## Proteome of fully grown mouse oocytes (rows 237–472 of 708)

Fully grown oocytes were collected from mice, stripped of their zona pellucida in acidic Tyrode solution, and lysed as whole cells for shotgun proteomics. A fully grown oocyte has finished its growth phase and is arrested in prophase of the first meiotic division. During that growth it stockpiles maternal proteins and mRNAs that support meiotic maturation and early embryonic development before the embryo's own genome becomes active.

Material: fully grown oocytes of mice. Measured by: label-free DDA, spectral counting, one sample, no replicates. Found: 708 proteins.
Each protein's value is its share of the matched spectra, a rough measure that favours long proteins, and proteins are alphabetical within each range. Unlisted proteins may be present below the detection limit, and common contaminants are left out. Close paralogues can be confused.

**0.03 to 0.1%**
- ATP-binding cassette sub-family F member 3 (Abcf3)
- Cytoplasmic aconitase (aco1)
- Aconitate hydratase, mitochondrial (Aco2)
- Peroxisomal acyl-coenzyme A oxidase 3 (Acox3)
- Long-chain-fatty-acid--CoA ligase 1 (Acsl1)
- ARP2 actin-related protein 2 homolog (Yeast) (Actr2)
- Uncharacterized protein (Actr3)
- Alcohol dehydrogenase class-3 (Adh5)
- ADP-ribosylarginine hydrolase, isoform CRA_a (Adprh)
- Adenosylhomocysteinase (Ahcy)
- Uncharacterized protein (Ahsa1)
- Adenylate kinase 2, mitochondrial (Ak2)
- A kinase (PRKA) anchor protein (Gravin) 12 (Akap12)
- Methylmalonate-semialdehyde/malonate-semialdehyde dehydrogenase [acylating], mitochondrial (Aldh6a1)
- AP-1 complex subunit mu-2 (Ap1m2)
- Ankyrin repeat, SAM and basic leucine zipper domain-containing protein 1 (Asz1)
- Sodium/potassium-transporting ATPase subunit alpha-1 (Atp1a1)
- ATP synthase peripheral stalk subunit OSCP, mitochondrial (Atp5o)
- V-type proton ATPase catalytic subunit A (Atp6v1a)
- Uncharacterized protein (Atp6v1b2)
- Bleomycin hydrolase (Blmh)
- Uncharacterized protein (Canx)
- Uncharacterized protein (Capzb)
- Uncharacterized protein (Carhsp1)
- Ubiquitin-conjugating enzyme E2 R1 (Cdc34)
- Cell division control protein 42 homolog (Cdc42)
- Cyclin-dependent kinase 1 (Cdk1)
- Protein CDV3 (Cdv3)
- Protein CIP2A (Cip2a)
- Putative lipid scramblase CLPTM1 (Clptm1)
- Clathrin light chain B (Cltb)
- Cytidine monophospho-N-acetylneuraminic acid synthetase (Cmas)
- CCR4-NOT transcription complex subunit 1 (Cnot1)
- Coatomer subunit beta' (Copb2)
- COP9 signalosome complex subunit 5 (Cops5)
- COP9 (Constitutive photomorphogenic) homolog, subunit 6 (Arabidopsis thaliana), isoform CRA_b (Cops6)
- Cytochrome c oxidase subunit 5A, mitochondrial (Cox5a)
- Cytochrome c oxidase subunit 6B1 (Cox6b1)
- Cytochrome c oxidase subunit 7A2, mitochondrial (Cox7a2)
- Cytoplasmic polyadenylation element-binding protein 1 (Cpeb1)
- Protein disulfide isomerase Creld2 (Creld2)
- Cysteine sulfinic acid decarboxylase (Csad)
- Exportin-2 (Cse1l)
- CTP synthase 1 (Ctps1)
- CTP synthase 2 (Ctps2)
- Cullin-4B (Cul4b)
- NADH-cytochrome b5 reductase (Cyb5r3)
- DDB1- and CUL4-associated factor 8 (Dcaf8)
- Dephospho-CoA kinase domain-containing protein (Dcakd)
- Uncharacterized protein (Ddx1)
- Uncharacterized protein (Ddx3x)
- Dihydrolipoyllysine-residue acetyltransferase component of pyruvate dehydrogenase complex, mitochondrial (Dlat)
- Dihydrolipoyl dehydrogenase (Dld)
- DnaJ heat shock protein family (Hsp40) member C13 (Dnajc13)
- Uncharacterized protein (Dnajc7)
- Dynamin-1-like protein (Dnm1l)
- Dynamin-2 (Dnm2)
- Developmental pluripotency-associated protein 3 (Dppa3)
- Cytoplasmic dynein 1 light intermediate chain 1 (Dync1li1)
- Eukaryotic translation initiation factor 4, gamma 2 (Eif4g2)
- Eukaryotic translation initiation factor 5 (Eif5)
- ELAV-like protein (Elavl2)
- Elongin-B (Elob)
- Elongin B-like (Elobl)
- Glutamyl-prolyl-tRNA synthetase (Eprs)
- Endoplasmic reticulum resident protein 29 (Erp29)
- Epithelial-splicing regulatory protein 1 (Esrp1)
- Electron transfer flavoprotein subunit alpha, mitochondrial (Etfa)
- Electron transfer flavoprotein subunit beta (Etfb)
- FAS-associated factor 1 (Faf1)
- Fam3c protein (Fam3c)
- Peptidyl-prolyl cis-trans isomerase FKBP4 (Fkbp4)
- Formin-like protein 3 (Fmnl3)
- RNA-binding protein FXR1 (Fxr1)
- Glycine--tRNA ligase (Gars1)
- GRIP and coiled-coil domain-containing protein 2 (Gcc2)
- ATPase GET3 (Get3)
- Gamma-glutamylcyclotransferase (Ggct)
- Glycerol kinase (Gk)
- Uncharacterized protein (Glmn)
- Glutamate dehydrogenase 1, mitochondrial (Glud1)
- Predicted gene 10036 (Gm10036)
- 40S ribosomal protein S4 (Gm15013)
- Predicted gene 20671 (Gm20671)
- Guanine monphosphate synthetase (Gmps)
- Guanine nucleotide-binding protein G(i) subunit alpha-2 (Gnai2)
- Glucose-6-phosphate isomerase (Gpi)
- Glutathione S-transferase A4 (Gsta4)
- Glutathione S-transferase Mu 5 (Gstm5)
- Glutathione S-transferase P 1 (Gstp1)
- Trifunctional enzyme subunit alpha, mitochondrial (Hadha)
- Trifunctional enzyme subunit beta, mitochondrial (Hadhb)
- Uncharacterized protein (Hdlbp)
- E3 ubiquitin-protein ligase HECTD1 (Hectd1)
- Adenosine 5'-monophosphoramidase HINT1 (Hint1)
- Heme oxygenase 2 (Hmox2)
- Heterogeneous nuclear ribonucleoproteins A2/B1 (Hnrnpa2b1)
- Hippocalcin-like protein 1 (Hpcal1)
- Isoleucine--tRNA ligase, cytoplasmic (Iars1)
- Isocitrate dehydrogenase (Idh3b)
- Inosine-5'-monophosphate dehydrogenase (Impdh2)
- Inositol-3-phosphate synthase 1 (Isyna1)
- Kelch repeat and BTB domain-containing protein 8 (Kbtbd8)
- Lysine-specific demethylase 2B (Kdm2b)
- Mast/stem cell growth factor receptor Kit (Kit)
- Importin subunit beta-1 (Kpnb1)
- Kinectin (Ktn1)
- MKIAA1352 protein (Lars)
- L-lactate dehydrogenase C chain (Ldhc)
- Mitochondrial proton/calcium exchanger protein (Letm1)
- Phospholysine phosphohistidine inorganic pyrophosphate phosphatase (Lhpp)
- Prelamin-A/C (Lmna)
- Histone H2B (LOC665622)
- Phosphatidate phosphatase LPIN2 (Lpin2)
- Leucine-rich repeat-containing protein 59 (Lrrc59)
- Microtubule-actin cross-linking factor 1 (Macf1)
- Dual specificity mitogen-activated protein kinase kinase 2 (Map2k2)
- Microtubule-associated protein 4 (Map4)
- NAD-dependent malic enzyme, mitochondrial (Me2)
- MMS19 nucleotide excision repair protein homolog (Mms19)
- Unconventional myosin-X (Myo10)
- Unconventional myosin-VI (Myo6)
- N-alpha-acetyltransferase 35, NatC auxiliary subunit (Naa35)
- Nuclear autoantigenic sperm protein (Nasp)
- Cytochrome c oxidase subunit NDUFA4 (Ndufa4)
- NADH-ubiquinone oxidoreductase 75 kDa subunit, mitochondrial (Ndufs1)
- Protein NipSnap homolog 2 (Nipsnap2)
- NACHT, LRR and PYD domains-containing protein 4A (Nlrp4a)
- NLR family, pyrin domain containing 4B (Nlrp4b)
- NACHT, LRR and PYD domains-containing protein 9A (Nlrp9a)
- Puromycin-sensitive aminopeptidase (Npepps)
- 2-oxoglutarate dehydrogenase complex component E1 (Ogdh)
- Oog4 protein (Oog4)
- Osteoclast-stimulating factor 1 (Ostf1)
- Polyadenylate-binding protein 1 (Pabpc1)
- Polyadenylate-binding protein (Pabpc4)
- Protein kinase C and casein kinase substrate in neurons protein 2 (Pacsin2)
- Polyadenylate-binding protein-interacting protein 1 (Paip1)
- Serine/threonine-protein kinase PAK 1 (Pak1)
- Poly(rC)-binding protein 2 (Pcbp2)
- Propionyl-Coenzyme A carboxylase, alpha polypeptide, isoform CRA_b (Pcca)
- Propionyl Coenzyme A carboxylase, beta polypeptide (Pccb)
- Pyruvate dehydrogenase E1 component subunit beta, mitochondrial (Pdhb)
- Uncharacterized protein (Pdia6)
- Uncharacterized protein (Pdpk1)
- MCG129810, isoform CRA_c (Pdxdc1)
- Na(+)/H(+) exchange regulatory cofactor NHE-RF3 (Pdzk1)
- Peroxisomal membrane protein PEX14 (Pex14)
- Prefoldin subunit 6 (Pfdn6)
- ATP-dependent 6-phosphofructokinase, liver type (Pfkl)
- Phosphoglycerate kinase 1 (Pgk1)
- CDP-diacylglycerol--glycerol-3-phosphate 3-phosphatidyltransferase, mitochondrial (Pgs1)
- Prohibitin 1 (Phb1)
- Prohibitin-2 (Phb2)
- Phosphatidylinositol 4-kinase type 2-alpha (Pi4k2a)
- Plectin (Plec)
- DNA-directed RNA polymerase II subunit RPB7 (Polr2g)
- Uncharacterized protein (Ppa1)
- Serine/threonine-protein phosphatase 2A 65 kDa regulatory subunit A alpha isoform (Ppp2r1a)
- Exopolyphosphatase PRUNE1 (Prune1)
- Prosaposin (Psap)
- Proteasome subunit alpha type (Psma1)
- Proteasome subunit alpha type-6 (Psma6)
- Proteasome subunit beta type-7 (Psmb7)
- 26S proteasome regulatory subunit 4 (Psmc1)
- 26S proteasome regulatory subunit 7 (Psmc2)
- 26S proteasome non-ATPase regulatory subunit 13 (Psmd13)
- 26S proteasome non-ATPase regulatory subunit 5 (Psmd5)
- Uncharacterized protein (Psmd9)
- Uncharacterized protein (Ptges3)
- Poly(U)-binding-splicing factor PUF60 (Puf60)
- RAB14 protein (Rab14)
- RAB18, member RAS oncogene family, isoform CRA_a (Rab18)
- RAB2, member RAS oncogene family (Rab2a)
- RAB3D, member RAS oncogene family, isoform CRA_a (Rab3d)
- MCG10748, isoform CRA_b (Rap1a)
- Arginine--tRNA ligase, cytoplasmic (Rars1)
- Uncharacterized protein (Rbbp7)
- RNA-binding protein with multiple splicing 2 (Rbpms2)
- Mitochondrial Rho GTPase 1 (Rhot1)
- Rhpn2 protein (Rhpn2)
- E3 ubiquitin-protein ligase RNF114 (Rnf114)
- Large ribosomal subunit protein uL14 (Rpl23)
- Large ribosomal subunit protein uL4 (Rpl4)
- Large ribosomal subunit protein eL6 (Rpl6)
- Dolichyl-diphosphooligosaccharide--protein glycosyltransferase subunit 1 (Rpn1)
- 40S ribosomal protein S12 (Rps12)
- Rps16 protein (Rps16)
- Uncharacterized protein (Rps3)
- Small ribosomal subunit protein eS1 (Rps3a)
- Rps6ka1 protein (Rps6ka1)
- 40S ribosomal protein S7 (Rps7)
- Small ribosomal subunit protein uS4 (Rps9)
- tRNA-splicing ligase RtcB homolog (Rtcb)
- RuvB-like helicase (Ruvbl1)
- RuvB-like helicase (Ruvbl2)
- Uncharacterized protein (Scfd2)
- Sterol carrier protein 2 (Scp2)
- Septin-8 (Sept8)
- ADP/ATP translocase (Slc25a5)
- Choline transporter-like protein 2 (Slc44a2)
- Sorting nexin-12 (Snx12)
- Sorting nexin-3 (Snx3)
- Sperm-associated antigen 1 (Spag1)
- Uncharacterized protein (Srm)
- Transforming acidic coiled-coil-containing protein 2 (Tacc2)
- Tubulin-specific chaperone A (Tbca)
- T-complex protein 1 subunit alpha (Tcp1)
- Transcription factor A, mitochondrial (Tfam)
- Mitochondrial import inner membrane translocase subunit TIM44 (Timm44)
- Transketolase (Tkt)
- Transportin-1 (Tnpo1)
- Tumor protein D54 (Tpd52l2)
- Tropomyosin alpha-3 chain (Tpm3)
- Tripeptidyl-peptidase 2 (Tpp2)
- Thioredoxin reductase 1, cytoplasmic (Txnrd1)
- SUMO-activating enzyme subunit 2 (Uba2)
- Ubiquitin domain-containing protein UBFD1 (Ubfd1)
- Regulator of nonsense transcripts 1 (Upf1)
- Uridine phosphorylase 1 (Upp1)
- Cytochrome b-c1 complex subunit 2, mitochondrial (Uqcrc2)
- Ubiquitin carboxyl-terminal hydrolase 15 (Usp15)
- Protein VAC14 homolog (Vac14)
- Vesicle-associated membrane protein, associated protein B and C (Vapb)
- Non-selective voltage-gated ion channel VDAC1 (Vdac1)
- Non-selective voltage-gated ion channel VDAC2 (Vdac2)
- Uncharacterized protein (Vps4a)
- MCG19514, isoform CRA_a (Wdr82)
- Serine/threonine-protein kinase WNK1 (Wnk1)
- Serine/threonine-protein kinase WNK2 (Wnk2)
- Y-box-binding protein 1 (Ybx1)
- Y box protein 2 (Ybx2)
- Y-box-binding protein 3 (Ybx3)
- Zygote arrest protein 1 (Zar1)
- Protein ZNRD2 (Znrd2)
- Zona pellucida sperm-binding protein 3 (Zp3)